# Proteins detected in Modestobacter marinus BC501 cells grown under standard laboratory conditions

Modestobacter marinus is a stone-dwelling actinobacterium of the family Geodermatophilaceae, related to Blastococcus and Geodermatophilus, that colonises rock surfaces. Strain BC501 was grown in standard culture and its cellular proteins were identified by shotgun LC-MS/MS against the proteins predicted from its sequenced genome. Abundance is estimated by spectral counting, which gives a rough ranking rather than exact amounts.

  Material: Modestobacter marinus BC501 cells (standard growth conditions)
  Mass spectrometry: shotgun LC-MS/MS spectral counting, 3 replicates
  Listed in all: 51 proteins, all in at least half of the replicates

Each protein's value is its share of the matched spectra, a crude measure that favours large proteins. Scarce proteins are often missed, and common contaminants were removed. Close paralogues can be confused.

1. CCH86490.1 A-type flagellin | 12%
2. CCH87513.1 Catalase | 7.3%
3. CCH85625.1 exported protein of unknown function | 6.8%
4. CCH86580.1 putative Extracellular solute-binding protein | 6.3%
5. CCH87830.1 exported protein of unknown function | 5.9%
6. CCH85709.1 Multiple monosaccharide-binding extracellular receptor | 5.2%
7. CCH88574.1 Xylose isomerase | 4.5%
8. CCH88959.1 leucyl aminopeptidase | 4.3%
9. CCH86019.1 Probable D,D-dipeptide-binding extracellular protein ddpA | 3.5%
10. CCH88961.1 Dihydrolipoyl dehydrogenase | 3.4%
11. CCH88809.1 ABC-type branched-chain amino acid transport system, Extracellular ligand-binding receptor | 3.2%
12. CCH89039.1 Glyceraldehyde-3-phosphate dehydrogenase (GAPDH) | 2.7%
13. CCH85964.1 conserved protein of unknown function | 2.6%
14. CCH90195.1 ABC-type transport system substrate-binding protein | 2.4%
15. CCH86796.1 putative carboxyvinyl-carboxyphosphonate phosphorylmutase | 2%
16. CCH88270.1 Aminomethyltransferase | 1.9%
17. CCH87403.1 Conserved protein of unknown function | 1.6%
18. CCH89858.1 putative Subtilisin | 1.5%
19. CCH88690.1 Chloride peroxidase | 1.3%
20. CCH87760.1 Aldose 1-epimerase | 1.3%
21. CCH90846.1 conserved protein of unknown function | 1.3%
22. CCH89695.1 Extracellular amino acid ABC transporter substrate-binding protein, PAAT family | 1.1%
23. CCH86223.1 conserved protein of unknown function | 1.1%
24. CCH86881.1 delta-1-pyrroline-5-carboxylate dehydrogenase | 0.96%
25. CCH90273.1 30S ribosomal protein S4 | 0.91%
26. CCH85715.1 L-arabinose isomerase | 0.89%
27. CCH89030.1 Transaldolase subfamily | 0.86%
28. CCH86425.1 Enolase (2-phosphoglycerate dehydratase) (2-phospho-D-glycerate hydro-lyase) | 0.82%
29. CCH86328.1 phosphoserine aminotransferase | 0.81%
30. CCH90596.1 ABC-type branched-chain amino acid transport system, substrate-binding | 0.81%
31. CCH90295.1 LSU ribosomal protein L22P | 0.8%
32. CCH90300.1 50S ribosomal subunit protein L3 | 0.79%
33. CCH90298.1 50S ribosomal subunit protein L23 | 0.72%
34. CCH90286.1 30S ribosomal protein S8 | 0.7%
35. CCH90578.1 PTS-dependent dihydroxyacetone kinase, dihydroxyacetone binding subunit dhaK | 0.7%
36. CCH90741.1 carbon-monoxide dehydrogenase, molybdopterin binding, large subunit | 0.69%
37. CCH88093.1 conserved exported protein of unknown function | 0.62%
38. CCH90258.1 50S ribosomal subunit protein L13 | 0.61%
39. CCH86898.1 bacterioferritin bfrB | 0.49%
40. CCH85483.1 DNA gyrase subunit A | 0.45%
41. CCH90299.1 50S ribosomal protein L4 | 0.43%
42. CCH89922.1 ATP synthase, beta subunit, F1 sector | 0.4%
43. CCH90501.1 Monosaccharide ABC transporter substrate-binding protein, CUT2 family | 0.38%
44. CCH90304.1 30S ribosomal subunit protein S7 | 0.36%
45. CCH90290.1 50S ribosomal subunit protein L14 | 0.32%
46. CCH86235.1 60 kDa chaperonin (Protein Cpn60) (groEL protein) | 0.29%
47. CCH89924.1 ATP synthase, alpha subunit, F1 sector | 0.29%
48. CCH89733.1 Hydrolase of the metallo-beta-lactamase superfamily | 0.24%
49. CCH90795.1 aminopeptidase, M18 family | 0.24%
50. CCH88264.1 putative Amino acid-binding protein | 0.2%
51. CCH88962.1 Dihydrolipoyllysine-residue succinyltransferase component of 2-oxoglutarate dehydrogenase complex | 0.14%

Flagellin and catalase head the list, followed by several extracellular substrate-binding proteins of ABC sugar, peptide and amino-acid transporters and by exported proteins of unknown function, which fits a cell envelope rich in membrane-anchored binding proteins. Sugar-handling enzymes such as xylose isomerase and L-arabinose isomerase appear alongside core machinery like GAPDH, enolase, ribosomal proteins, ATP synthase and GroEL. Values are each protein's percentage share of the spectra, so they rank proteins within the sample rather than give amounts.